# Homo sapiens GAS6 Growth arrest-specific protein 6

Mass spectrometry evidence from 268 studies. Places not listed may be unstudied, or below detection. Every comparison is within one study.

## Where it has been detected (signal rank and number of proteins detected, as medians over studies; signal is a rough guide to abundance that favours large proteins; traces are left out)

  3D bone model	#140 of 3300 (1 study)
  carotid atherosclerotic plaque	#520 of 4400 (1 study)
  aqueous humor	#280 of 740 (6 studies, 180 to 420)
  bone marrow-derived mesenchymal stromal cells	#310 of 650 (1 study)
  synovial fibroblasts	#1100 of 6000 (1 study)
  cerebrospinal fluid	#460 of 1000 (15 studies, middle half 400 to 520)
  vitreous humor	#380 of 650 (2 studies, 320 to 450)
  lens capsule	#410 of 680 (2 studies, 310 to 510)
  gingival fibroblasts (Homo sapiens with Human alphaherpesvirus 1)	#1100 of 5200 (1 study)
  meninges	#900 of 3100 (1 study)
  urine	#630 of 1500 (9 studies, middle half 500 to 740)
  sperm	#1100 of 4500 (6 studies, 570 to 3100)
  bone marrow stromal stem cells	#1000 of 3700 (1 study)
  valve interstitial cells	#1500 of 7600 (1 study)
  semen	#640 of 1300 (2 studies, 300 to 990)
  sweat	#540 of 920 (2 studies, 520 to 570)
  amniotic fluid	#760 of 1700 (2 studies, 720 to 790)
  seminal plasma	#520 of 780 (1 study)
  carotid artery	#950 of 2200 (1 study)
  aortic valve	#1400 of 3800 (1 study)
  tear fluid	#1200 of 2700 (4 studies, 580 to 1400)
  MRC-5 cells	#1800 of 5900 (1 study)
  Tig120 fibroblasts	#1400 of 3500 (1 study)
  NCI-H660 cells	#2400 of 9500 (1 study)
  MRC-5 cells (Homo sapiens with Simian adenovirus Y25 with Severe acute respiratory syndrome coronavirus 2)	#1900 of 5900 (1 study)
  QH cells	#1500 of 3500 (1 study)
  patient-derived tumoroids	#2200 of 6600 (1 study)
  N/TERT-1 keratinocytes	#2200 of 6900 (1 study)
  THP-1 cells	#2200 of 6200 (4 studies, 1300 to 4200)
  dental pulp stem cells	#1900 of 4400 (1 study)
  skull	#1900 of 4200 (2 studies, 560 to 3200)
  ARPE-19 cells	#2700 of 8300 (1 study)
  hTERT RPE-1 cells	#2500 of 7100 (3 studies, 2300 to 4200)
  MM.1S cells	#2600 of 6800 (5 studies, 1400 to 3800)
  anterior lens capsule	#2300 of 5500 (1 study)
  thoracic aorta	#2700 of 6800 (1 study)
  astrocytes	#2400 of 5600 (1 study)
  foreskin fibroblasts	#2800 of 7200 (1 study)
  mitral valve	#1800 of 3000 (1 study)
  IMR-90 cells	#2900 of 7500 (1 study)
  coronary artery smooth muscle cells	#2000 of 3400 (1 study)
  soleus muscle	#2600 of 5800 (1 study)
  iPSC-derived cardioids	#2400 of 4600 (1 study)
  bone marrow mesenchymal stromal cells	#2400 of 4800 (2 studies, 2400 to 2500)
  HT-1080 cells	#3400 of 8500 (2 studies, 2700 to 4100)
  astrocytes (Homo sapiens with Severe acute respiratory syndrome coronavirus 2)	#2800 of 5600 (1 study)
  SW1463 cells	#3500 of 8600 (1 study)
  glioma stem cells	#2300 of 3600 (1 study)
  HFFF2 cells	#3100 of 6700 (1 study)
  myocardium	#3000 of 6000 (1 study)
  proximal tubular epithelial cells	#3100 of 6400 (1 study)
  dermal fibroblasts	#3000 of 5800 (6 studies, 1800 to 5300)
  kidney tubular epithelial cells	#3800 of 9200 (1 study)
  astrocytes (Homo sapiens with Human immunodeficiency virus 1 with Severe acute respiratory syndrome coronavirus 2)	#3000 of 5600 (1 study)
  craniopharyngioma	#2900 of 5300 (1 study)
  MDA-MB-231 cells	#3700 of 8500 (6 studies, 2200 to 4800)
  skull bone marrow	#2700 of 4300 (1 study)
  SNU-387 cells	#3200 of 6300 (2 studies, 1700 to 4800)
  occipital artery	#2700 of 4200 (1 study)
  skin fibroblasts	#2900 of 5000 (4 studies, 1800 to 3400)
  hepatic stellate cells	#3300 of 6400 (1 study)
  THP-1 macrophages	#3500 of 7100 (1 study)
  mesenchymal stem cells	#3400 of 6900 (2 studies, 3100 to 3800)
  THP-1 macrophages (Homo sapiens with Vaccinia virus)	#3500 of 7200 (1 study)
  SNU-423 cells	#3400 of 6600 (1 study)
  1BR3-hTERT cells	#3600 of 7400 (1 study)
  bone marrow mesenchymal stem cells	#2600 of 4000 (1 study)
  temporal artery	#2800 of 4200 (1 study)
  heart left ventricle	#3700 of 6800 (2 studies, 3500 to 3800)
  fibroblasts	#3500 of 6000 (4 studies, 2600 to 4200)
  TIG-3 cells	#3700 of 6700 (1 study)
  colon organoids	#3900 of 7500 (1 study)
  jejunal enteroids	#3800 of 6700 (1 study)
  Hep3B2.1-7 cells	#3800 of 6600 (1 study)
  iPSC-derived dopaminergic neurons	#4500 of 8800 (1 study)
  cerebral organoids	#3800 of 6100 (1 study)
  SH-SY5Y cells	#4400 of 8400 (1 study)
  U2OS cells	#4100 of 7000 (4 studies, 3600 to 4600)
  cardiac organoids	#3500 of 5200 (2 studies, 2500 to 4500)
  fibroblasts (Homo sapiens with Murine respirovirus)	#4200 of 7300 (1 study)
  BJ-5ta cells	#4000 of 6400 (1 study)
  iPSC-derived cardiomyocytes	#4000 of 6500 (3 studies, 4000 to 7600)
  SW620 cells	#4500 of 7900 (1 study)
  LM2 cells	#4500 of 7400 (1 study)
  enteroids	#4300 of 6300 (1 study)
  osteoblasts	#4600 of 7100 (1 study)
  SW480 cells	#4900 of 7900 (1 study)
  PEO1 cells	#4400 of 6300 (1 study)
  HFFF-TERT fibroblasts (Homo sapiens with Human betaherpesvirus 5)	#4900 of 7800 (1 study)
  pericytes	#4500 of 6500 (1 study)
  HepG2 cells	#5000 of 8200 (1 study)
  placenta barrier model	#4800 of 7000 (1 study)
  1321N1 cells	#6000 of 11000 (1 study)
  NCI-H929 cells	#5300 of 8500 (1 study)
  LS180 cells	#6200 of 11000 (1 study)
  HCT116 cells	#5600 of 8700 (3 studies, 2000 to 7500)
  SNU-C5 cells (Homo sapiens with Escherichia coli)	#6200 of 9100 (1 study)

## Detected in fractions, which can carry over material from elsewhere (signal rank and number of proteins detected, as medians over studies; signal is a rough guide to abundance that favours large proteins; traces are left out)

  keratinocytes, culture medium	#50 of 1400 (2 studies, 15 to 84)
  colorectal cancer organoids, culture medium	#110 of 3700 (1 study)
  mesenchymal stromal cells, extracellular vesicles	#89 of 2200 (1 study)
  fibroblasts, culture medium	#80 of 970 (2 studies, 37 to 120)
  dental pulp stem cells, culture medium	#130 of 2300 (1 study)
  bone marrow mesenchymal stem cells, culture medium	#92 of 870 (1 study)
  HCC4006 cells, culture medium	#110 of 850 (1 study)
  hTERT-RPE1 cells, culture medium	#90 of 540 (1 study)
  HEK293 cells, culture medium	#140 of 1300 (1 study)
  pancreatic stellate cells, culture medium	#220 of 2100 (1 study)
  LS1034 cells, culture medium	#370 of 5700 (1 study)
  bone marrow mesenchymal stromal cells, culture medium	#230 of 1900 (1 study)
  mesenchymal stem cells, culture medium	#160 of 950 (1 study)
  MDA-MB-231 cells, culture medium	#280 of 2700 (3 studies, 180 to 350)
  N/TERT keratinocytes, culture medium	#170 of 740 (1 study)
  ARPE-19 cells, extracellular vesicles	#260 of 1700 (1 study)
  amniotic epithelial cells, culture medium	#200 of 890 (1 study)
  MDA-MB-231 cells, extracellular vesicles	#270 of 1600 (2 studies, 210 to 330)
  cerebral organoids, extracellular vesicles	#250 of 1300 (1 study)
  dermal fibroblasts, culture medium	#290 of 1500 (2 studies, 130 to 440)
  stem cells from human exfoliated deciduous teeth, culture medium	#360 of 2100 (1 study)
  HCT116 cells, culture medium	#400 of 2500 (1 study)
  glioblastoma cells, mitochondria-associated membranes	#710 of 7500 (1 study)
  HBEC34-KT cells, culture medium	#320 of 1400 (1 study)
  cerebrospinal fluid, bead-enriched fraction	#330 of 1500 (1 study)
  iPSC-derived astrocytes, culture medium	#510 of 3100 (1 study)
  HaCaT cells, culture medium	#320 of 1200 (2 studies)
  WI-26 fibroblasts, culture medium	#410 of 2000 (1 study)
  amniotic fluid, depleted of abundant proteins (Homo sapiens with Human cytomegalovirus)	#290 of 960 (1 study)
  3D bone model, culture medium	#440 of 2300 (1 study)
  iPSC-derived cardiomyocytes, culture medium	#360 of 1500 (1 study)
  urine, extracellular vesicles	#390 of 1700 (3 studies, 220 to 600)
  SW480 cells, culture medium	#580 of 3700 (2 studies, 570 to 580)
  adipose-derived mesenchymal stromal cells, culture medium	#590 of 3700 (2 studies, 180 to 1000)
  A431 cells, culture medium	#340 of 1100 (1 study)
  LNCaP cells, extracellular vesicles	#640 of 3800 (1 study)
  HPDE cells, culture medium	#480 of 2000 (1 study)
  ASC52telo cells, extracellular vesicles	#680 of 3700 (1 study)
  MM.1S cells, cell surface	#610 of 2900 (1 study)
  HCC4018 cells, culture medium	#440 of 1500 (1 study)
  IMR-90 cells, insoluble fraction	#1100 of 7300 (1 study)
  colorectal cancer cell lines, culture medium	#810 of 4100 (1 study)
  cancer-associated fibroblasts, culture medium	#860 of 4100 (1 study)
  HUVEC, culture medium	#750 of 3100 (1 study)
  blood plasma, depleted of abundant proteins	#770 of 2600 (4 studies, 580 to 1100)
  N/TERT keratinocytes, cell surface	#810 of 2800 (1 study)
  IMR-90 cells, soluble fraction	#1900 of 7100 (1 study)

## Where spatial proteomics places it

  endoplasmic reticulum (UniProt gives secreted)	MRC-5 cells, THP-1 cells
  plasma membrane	SGBS preadipocytes

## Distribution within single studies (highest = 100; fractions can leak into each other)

  HCC1187 cells 100, BT-549 cells 84, HCC1937 cells 28, HCC1569 cells 26, down to LCC2 cells 12
  HCC1143 cells 100, HCC38 cells 41, MDA-MB-157 cells 41, SUM149PT cells 27, down to HCC1419 cells 16
  BT-549 cells 100, MDA-MB-231 cells 75, HCC1937 cells 33, HCC1599 cells 22, down to HCC2157 cells 17
  foreskin fibroblasts 100, embryoid bodies 15, induced pluripotent stem cells 14
  dermal fibroblasts culture medium 100, adipose-derived mesenchymal stromal cells culture medium 4
  RPE1 cells 100, HCT116 cells 24, U2OS cells 24, HEK293T cells 6
  colorectal cancer cell lines culture medium 100, cancer-associated fibroblasts culture medium 95, lung cancer cell lines culture medium 27, pancreatic cancer cell lines culture medium 25
  GIN31 cells 100, GIN8 cells 34
  GIN31 cells membranes 100, GIN8 cells membranes 22
  fractions of aorta: anion exchange early peak 100, anion exchange late peak 37, whole extract 6
  fractions of MDA-MB-231 cells: large extracellular vesicles 100, blebbisomes 16, small extracellular vesicles 13, motile vesicles 9

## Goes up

  TGS1 knockdown vs control shRNA [human acute myeloid leukaemia cells]: quantified only in TGS1 knockdown (n=3)
  about 26 weeks vs about 20 weeks of gestation [albumin-depleted amniotic fluid from pregnant women]: 1.5-fold (n=7)
  severe calcific aortic stenosis vs non-stenotic controls [aortic valve tissue from human patients]: 4.1-fold (n=9)
  osteogenic induction for 14 days vs growth medium (day 0), mock control cells [human ASC/TERT1 adipose-derived mesenchymal stem cells carrying an empty vector]: 5.4-fold (n=3)
  osteogenic induction for 14 days vs growth medium (day 0), control shRNA cells [human ASC/TERT1 adipose-derived mesenchymal stem cells carrying a control shRNA vector]: 2.6-fold (n=3)
  immature osteoblasts vs mesenchymal stromal cells [conditioned medium of human bone marrow mesenchymal stromal cells]: quantified only in Osteoblast medium (n=4)
  cortical organoids (IDMA medium) vs undifferentiated iPSCs [10-week cortical organoids differentiated from human induced pluripotent stem cells vs human induced pluripotent stem cells (UCLiOO017-A-1 line)]: quantified only in IDMA organoid (n=3)
  Torin plus ATR inhibitor vs Torin alone [cultured human cells (FamC set)]: 1.4-fold (n=4)
  Torin vs DMSO [cultured human cells (FamB set)]: 1.5-fold (n=4)
  MG132 (from 2 h after infection) vs no MG132, in vaccinia virus infection at 12 h [human HFFF-TERT fibroblasts]: 1.6-fold (n=3)
  ionizing radiation-induced senescence vs proliferating cells [human hTERT RPE-1 retinal pigment epithelial cells]: 2.9-fold (n=4)
  serum starvation (0.01% FBS, 1 day) vs complete medium [proliferative early-passage human IMR90 lung fibroblasts]: 2.1-fold (n=3)
  replicative senescent vs proliferative cells [human IMR90 lung fibroblasts]: 1.8-fold (n=4)
  day 8 vs day 0 of neuronal differentiation [H9 human embryonic stem cells differentiating into induced neurons by NGN2 induction]: 1.4-fold (n=2)
  day 10 vs day 0 of neuronal differentiation [H9 human embryonic stem cells differentiating into induced neurons by NGN2 induction]: 1.6-fold (n=2)
  day 12 vs day 0 of neuronal differentiation [H9 human embryonic stem cells differentiating into induced neurons by NGN2 induction]: 1.5-fold (n=2)
  pro-fibrotic conditions (no bFGF, higher seeding density) vs control (bFGF) [decellularized extracellular matrix deposited by iPSC-derived cardiac fibroblasts]: 2.6-fold (n=3)
  day 60 vs day 5 of maturation, wild type [human iPSC-derived cardiomyocytes]: quantified only in WT day 60 flat (n=3)
  day 17 of differentiation vs day 0 [human induced pluripotent stem cells differentiated into keratinocytes in culture]: 2.7-fold (n=5)
  day 11 of differentiation vs day 0 iPSCs [human Ff-I01 iPSCs differentiated into hepatocyte-like cells in 2D culture]: 4.1-fold (n=3)
  day 13 of differentiation vs day 0 iPSCs [human Ff-I01 iPSCs differentiated into hepatocyte-like cells in 2D culture]: 4.2-fold (n=3)
  TGF-β1 (48 h) vs untreated [culture medium of human kidney PDGFRβ+ mesenchymal cells]: 1.4-fold (n=3)
  TGF-β1 (72 h) vs untreated [culture medium of human kidney PDGFRβ+ mesenchymal cells]: 1.5-fold (n=3)
  TGF-β1 (96 h) vs untreated [culture medium of human kidney PDGFRβ+ mesenchymal cells]: 1.5-fold (n=3)
  PLXNB2 siRNA knockdown vs control siRNA, both as clusters [human MDA-MB-231 breast cancer cells]: 9.5-fold (n=3)
  palbociclib (7 days) vs DMSO, in serum-containing medium [human MDA-MB-231 breast cancer cells]: 4.2-fold (n=2)
  palbociclib (7 days) vs DMSO, serum-free medium for the last 24 h [human MDA-MB-231 breast cancer cells]: 4.3-fold (n=3)
  palbociclib (7 days) vs DMSO [serum-free culture medium of human MDA-MB-231 breast cancer cells]: 1.9-fold (n=3)
  JPH203 vs untreated [human MIA PaCa-2 pancreatic cancer cells]: 1.4-fold (n=3)
  YKL-06-102 (24 h) vs DMSO [human MM.1S multiple myeloma cells]: 1.4-fold (n=2)
  TGFb1 (20 ng/ml, 5 h) vs untreated, both with control siRNA [conditioned medium of immortalized Duchenne muscular dystrophy human myotubes]: 2.4-fold (n=3)
  TGFb1 (20 ng/ml, 5 h) vs untreated, both with SETDB1 knockdown [conditioned medium of immortalized Duchenne muscular dystrophy human myotubes]: 2.2-fold (n=3)
  10 µM TBBPA vs DMSO (4 days) [in vitro differentiated human SGBS adipocytes]: 1.6-fold (n=4)
  10 µM TCBPA vs DMSO (4 days) [in vitro differentiated human SGBS adipocytes]: 1.9-fold (n=4)
  10 µM TBBPA vs DMSO (8 days) [in vitro differentiated human SGBS adipocytes]: 2.2-fold (n=4)
  10 µM TBBPS vs DMSO (8 days) [in vitro differentiated human SGBS adipocytes]: 1.8-fold (n=4)
  10 µM TCBPA vs DMSO (8 days) [in vitro differentiated human SGBS adipocytes]: 3.2-fold (n=4)
  retinoic acid in 10% FBS for 6 days vs undifferentiated [human SH-SY5Y neuroblastoma cells]: quantified only in high RA d6 (n=3)
  retinoic acid then retinoic acid plus TPA in 10% FBS for 6 days vs undifferentiated [human SH-SY5Y neuroblastoma cells]: quantified only in high RA/TPA d6 (n=3)
  SW620 vs SW480 cells [human SW620 colorectal adenocarcinoma cells vs human SW480 colorectal adenocarcinoma cells]: 1.3-fold (n=3)
  MVA infection (12 h) vs mock-infected (12 h) [PMA-differentiated human THP-1 macrophages]: 1.5-fold (n=2)
  MVA infection with cytosine arabinoside (12 h) vs mock-infected (12 h) [PMA-differentiated human THP-1 macrophages]: 1.6-fold (n=2)
  heat-inactivated MVA (12 h) vs mock-infected (12 h) [PMA-differentiated human THP-1 macrophages]: 1.4-fold (n=2)
  chloroquine vs untreated [small extracellular vesicles from human triple-negative breast cancer cells]: 1.5-fold (n=3)
  chloroquine vs untreated, both in MAP1LC3B knockout [small extracellular vesicles from human triple-negative breast cancer cells]: 1.7-fold (n=2)
  2% DMSO vs N2B27 medium without DMSO [human naive pluripotent stem cells differentiated in 2D culture toward trophectoderm]: 3.8-fold
  TBXT-inhibiting DARPin D4 vs control DARPin E3_5, both with non-targeting sgRNA [human UM-Chor1 chordoma cells expressing Cas9]: 1.7-fold (n=3)

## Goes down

  HSL siRNA knockdown vs control GFP siRNA [conditioned medium of human adipocytes differentiated in culture from adipose-derived stem cells]: 1.9-fold (n=8)
  about 31-33 weeks vs about 26 weeks of gestation [albumin-depleted amniotic fluid from pregnant women]: 1.4-fold (n=7)
  HIV-1 and SARS-CoV-2 co-infection vs mock [primary human brain astrocytes cultured from healthy cortical tissue]: 1.6-fold (n=3)
  CHIR99021 vs untreated [concentrated conditioned medium of human bone marrow-derived multipotent stromal cells cultured in serum-free medium]: 1.7-fold (n=4)
  CHIR99021 plus IFN-gamma vs untreated [concentrated conditioned medium of human bone marrow-derived multipotent stromal cells cultured in serum-free medium]: 1.8-fold (n=4)
  CHIR99021 plus IFN-gamma vs IFN-gamma alone [concentrated conditioned medium of human bone marrow-derived multipotent stromal cells cultured in serum-free medium]: 1.8-fold (n=4)
  50 µM morphine (24 h) vs untreated [extracellular vesicles released by primary human brain microvascular endothelial cells grown in culture]: 6-fold (n=3)
  100 µM morphine (24 h) vs untreated [extracellular vesicles released by primary human brain microvascular endothelial cells grown in culture]: 2.7-fold (n=3)
  triple-negative breast tumor vs matched adjacent non-tumor tissue [surgically resected breast tissue from patients with triple-negative breast cancer]: 1.9-fold (n=9)
  subarachnoid hemorrhage vs control [cerebrospinal fluid from human patients]: 1.6-fold (n=4)
  differentiated cells vs stem cells [differentiated epithelial cells of human colon organoids grown in vitro vs stem cells of human colon organoids grown in vitro]: 1.5-fold (n=3)
  covalent PIN1 inhibitor CL41 vs DMSO [cultured human cells]: 1.4-fold (n=2)
  STM METTL3 inhibitor vs DMSO [secreted proteins in conditioned medium of cultured human cells]: 1.6-fold (n=4)
  rosiglitazone vs solvent control [adipocytes differentiated in culture from stromal vascular fraction cells of human subcutaneous adipose tissue]: 1.7-fold (n=7)
  3D bioreactor vs 2D plate culture, exomeres [conditioned medium of human DiFi colorectal cancer cells]: quantified only in Exomere 2D (n=3)
  3D bioreactor vs 2D plate culture, supermeres [conditioned medium of human DiFi colorectal cancer cells]: 7.9-fold (n=3)
  Q-VD-OPh vs DMSO vehicle [normal human epidermal keratinocytes cultured from neonatal foreskin]: quantified only in DMSO vehicle (n=3)
  HSV-1 infection 36 h vs 0 h [human gingival fibroblasts cultured in vitro]: 1.9-fold (n=3)
  HSV-1 infection 48 h vs 0 h [human gingival fibroblasts cultured in vitro]: 1.9-fold (n=3)
  HSV-1 infection 72 h vs 0 h [human gingival fibroblasts cultured in vitro]: 1.8-fold (n=3)
  5 µM DDI199 (48 h) vs untreated [patient-derived GNS166 glioma stem cells]: 4.8-fold (n=3)
  5 µM FRB44 vs untreated [patient-derived GNS166 glioma stem cells cultured as adherent neural stem cell cultures]: 2.4-fold (n=4)
  5 µM FRB56 vs untreated [patient-derived GNS166 glioma stem cells cultured as adherent neural stem cell cultures]: 3-fold (n=4)
  V8 protease (24 h) vs vehicle control [culture medium of human HaCaT keratinocytes]: 2.1-fold (n=5)
  auxin-induced UPF1 depletion (24 h) vs DMSO [human HCT116 cells with auxin-inducible degron-tagged UPF1]: 2-fold (n=4)
  doxycycline-induced AFG3L2 E408Q vs uninduced (DMSO) [human HEK cells with inducible His-tagged AFG3L2]: 1.5-fold (n=5)
  doxycycline-induced SPG7 E409Q vs uninduced (DMSO) [human HEK cells with inducible His-tagged SPG7]: 2.7-fold (n=5)
  HCMV infection (72 h) vs mock, in ZAP knockout cells [human HFF-1 foreskin fibroblasts]: 1.7-fold (n=4)
  vaccinia virus 12 h vs 18 h mock [human HFFF-TERT fibroblasts]: 1.4-fold (n=3)
  vaccinia virus 18 h vs 18 h mock [human HFFF-TERT fibroblasts]: 1.4-fold (n=3)
  MVA infection (8 h) vs mock-infected [human HFFF-TERT telomerase-immortalised foreskin fibroblasts]: 2.2-fold (n=2)
  MVA infection (12 h) vs mock-infected [human HFFF-TERT telomerase-immortalised foreskin fibroblasts]: 2.4-fold (n=2)
  MVA infection (18 h) vs mock-infected [human HFFF-TERT telomerase-immortalised foreskin fibroblasts]: 2.6-fold (n=2)
  MVA infection with cytosine arabinoside (18 h) vs mock-infected [human HFFF-TERT telomerase-immortalised foreskin fibroblasts]: 2.6-fold (n=2)
  elesclomol with CuCl2 vs vehicle (DMSO) [human HT-1080 fibrosarcoma cells]: 1.3-fold (n=3)
  Inflachromene (5 days) vs untreated [proliferative early-passage human IMR90 lung fibroblasts]: 1.6-fold (n=3)
  hydrogen peroxide (2 h, lysed 24 h later) vs untreated [proliferative early-passage human IMR90 lung fibroblasts]: 2.2-fold (n=3)
  8 uM Bortezomib (4 h) vs untreated, proliferative cells [human IMR90 lung fibroblasts]: 1.8-fold (n=4)
  8 uM Bortezomib (4 h) vs untreated, senescent cells [human IMR90 lung fibroblasts]: 1.8-fold (n=4)
  day 1 vs day 0 of neuronal differentiation [H9 human embryonic stem cells differentiating into induced neurons by NGN2 induction]: 2.7-fold (n=2)
  day 2 vs day 0 of neuronal differentiation [H9 human embryonic stem cells differentiating into induced neurons by NGN2 induction]: 2-fold (n=2)
  iPSC 201B7 vs parental dermal fibroblasts [human induced pluripotent stem cells 201B7 vs human dermal fibroblasts HDF1388 in culture]: 3.4-fold (n=3)
  differentiation day 2 (48 h) vs proliferating myoblasts (day -1) [immortalized human KM155C25 skeletal muscle satellite cells]: 1.5-fold (n=3)
  differentiation day 3 (72 h) vs proliferating myoblasts (day -1) [immortalized human KM155C25 skeletal muscle satellite cells]: 1.3-fold (n=3)
  Melbourne Medium vs conventional DMEM, both in 2D culture [human MDA-MB-231 breast cancer cells]: 8-fold (n=4)
  TR-57 (150 nM, 48 h) vs DMSO vehicle [human MDA-MB-231 triple-negative breast cancer cells]: 2.2-fold (n=11)
  dexamethasone plus spironolactone 10 µM vs solvent control [human MM1.S multiple myeloma cells]: 1.6-fold (n=4)
  100 nM crenolanib vs DMSO control [human MOLM-14 acute myeloid leukemia cells]: 1.4-fold (n=3)
  100 nM crenolanib vs DMSO control [extracellular vesicles secreted by human MOLM-14 acute myeloid leukemia cells]: 1.9-fold (n=3)
  10 nM crenolanib plus 50 nM HPI-1 vs DMSO control [extracellular vesicles secreted by human MOLM-14 acute myeloid leukemia cells]: 1.6-fold (n=3)
  RMC-7977 (168 h) vs DMSO [human PANC-1 pancreatic cancer cells]: 2.7-fold (n=3)
  5 uM brequinar (24 h) vs DMSO [human PaTu-8902 pancreatic cancer cells]: 1.4-fold (n=3)
  500 nM brequinar (7 days) vs DMSO [human PaTu-8902 pancreatic cancer cells]: 2.5-fold (n=3)
  5 uM brequinar (7 days) vs DMSO [human PaTu-8902 pancreatic cancer cells]: 7-fold (n=3)
  12 h after enzymatic dissociation vs undissociated monolayer [human induced pluripotent stem cell-derived retinal pigment epithelium monolayers]: 1.9-fold (n=3)
  48 h after enzymatic dissociation vs undissociated monolayer [human induced pluripotent stem cell-derived retinal pigment epithelium monolayers]: 1.6-fold (n=3)
  MIA3/TANGO1-edited clones vs wild type [secreted proteins in serum-free culture medium of human hTERT RPE-1 cells]: 2-fold (n=3)
  rosiglitazone vs DMSO (4 days) [in vitro differentiated human SGBS adipocytes]: 1.6-fold (n=4)
  rosiglitazone vs DMSO (8 days) [in vitro differentiated human SGBS adipocytes]: 1.8-fold (n=3)
  differentiation for 10 days vs undifferentiated, wild type [human SH-SY5Y neuroblastoma cells]: 2.7-fold (n=3)
  MZ1-resistant vs parental [human SUM159 breast cancer cells]: 2-fold (n=4)
  CKD stage 3 vs healthy controls [urine of adult people]: 5.8-fold (n=6)
  Crohn's disease vs healthy controls [urine of human adults]: 1.6-fold (n=50)
  recipients 4 weeks after transplantation vs donors before transplantation [urine of people in living kidney transplantation]: 3.2-fold (n=23)
  recipients 1 year after transplantation vs donors before transplantation [urine of people in living kidney transplantation]: 2.3-fold (n=4)
  reconditioning with whole blood vs decellularized [tissue-engineered human veins]: 1.6-fold (n=15)

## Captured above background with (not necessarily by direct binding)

  miniTurbo-NEDD4-1 proximity labeling vs miniTurbo alone [streptavidin pull-downs of biotinylated proteins from human T-REx Flp-In HEK293 cells expressing Flag-miniTurbo]: 15-fold (n=2)
  wild-type GCase pull-down vs empty vector control [anti-FLAG pull-downs from human Flp-In T-REx HEK293 cells inducibly expressing V5-FLAG-tagged GCase or empty vector]: 4.7-fold (n=2)
  E326K GCase pull-down vs empty vector control [anti-FLAG pull-downs from human Flp-In T-REx HEK293 cells inducibly expressing V5-FLAG-tagged GCase or empty vector]: 4.7-fold (n=2)
  L444P GCase pull-down vs empty vector control [anti-FLAG pull-downs from human Flp-In T-REx HEK293 cells inducibly expressing V5-FLAG-tagged GCase or empty vector]: 5.7-fold (n=2)
  Flag-UBL3 pull-down vs Flag-UBL3 C113/114A mutant pull-down [anti-FLAG pull-downs from human MDA-MB-231 cells]: quantified only in Flag-UBL3 (n=3)
  IFNAR1-TurboID vs Lyn11-GFP-TurboID, both with IFN-α2 for 60 min [streptavidin pull-downs of biotinylated proteins from human MRC-5/hTERT lung fibroblasts expressing TurboID fusions]: quantified only in IFNAR1 60 min (n=3)
  HILPDA-TurboID pull-down vs NES-TurboID pull-down [streptavidin pull-downs from human RCC4 clear cell renal carcinoma cells expressing TurboID fusions]: quantified only in HILPDA bait (n=2)
  Flag-Tet2CD pull-down vs empty vector pull-down [anti-FLAG pull-downs from human SW620 colon cancer cells]: quantified only in SW620 Tet2CD (n=3, technical repeats)

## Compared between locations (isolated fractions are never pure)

  anion exchange late peak vs protein extract [guanidine-HCl extracts of thoracic aortic aneurysm tissue from patients]: 5.4-fold higher (n=3)
  anion exchange early peak vs protein extract [guanidine-HCl extracts of thoracic aortic aneurysm tissue from patients]: 15-fold higher (n=3)
  anion exchange late peak vs early peak [guanidine-HCl extracts of thoracic aortic aneurysm tissue from patients]: 2.7-fold lower (n=3)
  P1 subpopulation vs unfractionated bulk sEVs [Homo sapiens cardiac progenitor cells extracellular vesicles]: 1.6-fold lower (n=4)
  isolated cerebral vessels vs bulk cortical tissue [cortical brain tissue of healthy adult humans]: 4.7-fold higher (n=4)
  dermal fibroblasts vs adipose-derived stromal cells [Homo sapiens culture medium]: 19-fold higher (n=3)
  fibroblasts vs iPSCs [Homo sapiens]: 6.7-fold higher (n=3)
  extracellular vesicle fraction vs soluble factor fraction [serum-free conditioned medium of human MRC5 lung fibroblasts]: 17-fold lower (n=5)
  extruded nanovesicles vs whole cell lysate [Homo sapiens trophectoderm stem cells]: quantified only in Extruded NVs (n=5)